# PA2116 (Putative hydro-lyase PA2116), Pseudomonas aeruginosa

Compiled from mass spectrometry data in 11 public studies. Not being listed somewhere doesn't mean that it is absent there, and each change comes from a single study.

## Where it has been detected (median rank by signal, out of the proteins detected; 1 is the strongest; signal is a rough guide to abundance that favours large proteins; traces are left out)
  cultured cells [rank 550 of 2800 (8 studies, middle half 510 to 1000)]
  cultured cells (Pseudomonas aeruginosa with Pseudomonas phage phiKZ) [rank 1500 of 2700 (1 study)]

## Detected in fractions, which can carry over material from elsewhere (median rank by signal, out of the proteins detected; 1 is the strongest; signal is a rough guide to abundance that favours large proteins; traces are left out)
  cultured cells, membranes [rank 730 of 3600 (1 study)]

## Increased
  hydrogen peroxide (2 h) vs untreated 2 h control, in Pseudomonas aeruginosa clinical isolate LESB58 grown in cation-adjusted Mueller-Hinton broth: 1.9× (n=4)

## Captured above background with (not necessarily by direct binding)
  heme probe IW39 vs DMSO, cells grown in LB medium, in probe-labelled, biotin-enriched proteins from Pseudomonas aeruginosa PAO1 cells: quantified only in LB probe (n=4)